Rattus norvegicus Rab2a Ras-related protein Rab-2A [P05712]

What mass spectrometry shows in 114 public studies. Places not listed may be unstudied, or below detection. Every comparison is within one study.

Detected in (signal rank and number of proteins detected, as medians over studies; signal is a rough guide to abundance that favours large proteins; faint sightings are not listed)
prostate  #120 of 3900 (1 study)
INS-1E cells  #230 of 6300 (2 studies, 210 to 250)
medial amygdala  #200 of 4500 (1 study)
cultured neuronal cells  #270 of 6300 (1 study)
oligodendrocyte precursor cells  #220 of 3400 (1 study)
trigeminal ganglion  #260 of 4800 (1 study)
INS-1 832/13 cells  #240 of 3200 (1 study)
nucleus accumbens  #340 of 5900 (2 studies, 300 to 390)
cerebellum molecular layer  #360 of 5100 (1 study)
hippocampus  #330 of 4000 (11 studies, middle half 240 to 370)
frontal cortex  #400 of 5800 (2 studies, 230 to 570)
cerebral cortex  #340 of 3900 (1 study)
submandibular gland  #390 of 4700 (1 study)
R28 cells  #380 of 4200 (1 study)
neocortex  #330 of 3300 (1 study)
lateral septum  #360 of 3800 (1 study)
spinal cord  #470 of 5500 (4 studies, 260 to 910)
cortical neurons  #360 of 3300 (2 studies, 320 to 410)
glomerulus  #500 of 6200 (1 study)
cerebellar white matter  #450 of 4900 (1 study)
cardiac fibroblasts  #370 of 2800 (1 study)
left atrium  #530 of 5600 (1 study)
brain  #400 of 3200 (9 studies, middle half 360 to 460)
right atrium  #560 of 5700 (1 study)
medial prefrontal cortex  #500 of 4500 (1 study)
lung  #540 of 5100 (3 studies, 340 to 790)
bone marrow mesenchymal stromal cells  #670 of 7300 (1 study)
astrocytes  #370 of 2200 (2 studies, 340 to 410)
cochlea  #360 of 2000 (1 study)
INS-1 cells  #570 of 5000 (1 study)
NR8383 cells  #490 of 3700 (2 studies, 360 to 620)
spinal dorsal horn  #340 of 1700 (1 study)
biotube graft  #350 of 1600 (1 study)
testis  #480 of 3000 (4 studies, 430 to 510)
cardiomyocytes  #480 of 3000 (3 studies, 330 to 1100)
kidney tubules  #690 of 5900 (1 study)
left ventricle  #750 of 5400 (1 study)
NR8383 macrophages  #370 of 1300 (1 study)
RCS cells  #620 of 3400 (1 study)
retina  #290 of 690 (1 study)
atrial cardiomyocytes  #720 of 4400 (1 study)
heart ventricle  #550 of 2100 (1 study)
heart left ventricle  #710 of 3300 (4 studies, 540 to 1900)
right ventricle  #700 of 3200 (2 studies, 540 to 850)
cardiomyocyte-neuron co-culture  #630 of 2500 (1 study)
primitive heart tube  #1100 of 7100 (1 study)
C6 cells  #450 of 1100 (2 studies, 420 to 480)
kidney  #900 of 4000 (6 studies, 760 to 1000)
colon  #610 of 1800 (1 study)
skin  #410 of 780 (1 study)
muscle  #560 of 1400 (1 study)
periodontal ligament  #380 of 600 (1 study)
PC12 cells  #940 of 3600 (3 studies, 870 to 1200)
visual cortex  #720 of 1900 (1 study)
liver  #930 of 3000 (14 studies, middle half 780 to 1200)
heart primordium  #1500 of 7200 (1 study)
skeletal muscle  #900 of 2600 (2 studies, 830 to 960)
urine  #790 of 1900 (1 study)
neurointermediate lobe of pituitary  #1600 of 7400 (2 studies, 530 to 2600)
heart  #970 of 2100 (12 studies, middle half 700 to 1100)
primary hepatocytes  #990 of 2200 (1 study)
thymus  #1500 of 3800 (1 study)
spermatocytes  #1700 of 4300 (1 study)
spermatids  #1800 of 4200 (1 study)
spleen  #1500 of 2600 (1 study)
Sertoli cells  #2200 of 4400 (1 study)

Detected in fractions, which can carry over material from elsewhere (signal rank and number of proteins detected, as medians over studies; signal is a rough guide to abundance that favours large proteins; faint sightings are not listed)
brain, synaptic vesicles  #64 of 2300 (2 studies, 34 to 94)
INS-1E cells, membranes  #140 of 9300 (1 study)
spermatids, manchette  #78 of 1700 (1 study)
L6 myoblasts, membranes  #170 of 6200 (1 study)
INS-1E cells, nucleus  #320 of 9300 (1 study)
cardiomyocytes, membranes and myofilaments  #160 of 1500 (1 study)
frontal cortex, synaptosomes  #400 of 6700 (1 study)
striatum, membranes  #270 of 2400 (1 study)
hippocampus, synaptoneurosomes  #380 of 3800 (1 study)
prefrontal cortex, synaptosomes  #260 of 1800 (1 study)
kidney, mitochondria  #180 of 810 (1 study)
right ventricle, mitochondria  #360 of 2500 (1 study)
prefrontal cortex, non-synaptic mitochondria  #270 of 960 (1 study)
liver, microsomes  #690 of 5400 (1 study)
outer renal cortex, depleted of abundant proteins  #360 of 1500 (1 study)
juxtamedullary renal cortex, depleted of abundant proteins  #380 of 1500 (1 study)
INS-1E cells, cytoplasm  #1200 of 6800 (1 study)

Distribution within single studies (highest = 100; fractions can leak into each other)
brain 100, testis 56, lung 40, kidney 21, down to spleen 7
brain 100, testis 78, kidney 41, liver 28
fractions of INS-1E cells: membranes 100, nucleus 70, whole 53, cytoplasm 14

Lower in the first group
7-day myotubes vs undifferentiated myoblasts — membrane-enriched fraction of rat L6 myoblast cell line differentiated into myotubes — 1.5-fold (n=3)

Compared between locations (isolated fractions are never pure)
synaptic vesicle fraction vs synaptosome fraction — Rattus norvegicus brain — 4.2-fold higher (n=3)
brain vs liver — Rattus norvegicus — 3.7-fold higher (n=3)
cytoplasm vs total lysate — Rattus norvegicus INS-1E cells — 5.6-fold lower (n=3)
membrane fraction vs total lysate — Rattus norvegicus INS-1E cells — 1.5-fold higher (n=3)
liver vs brain — Rattus norvegicus — 8.3-fold lower (n=8, technical repeats)
right atrium vs right ventricle — heart tissue of rats — 1.5-fold higher (n=3)
testis vs liver, both fresh frozen — Rattus norvegicus — 2-fold higher (n=4)
testis vs kidney — Rattus norvegicus — 1.5-fold higher (n=4)
testis vs liver — Rattus norvegicus — 2.6-fold higher (n=3)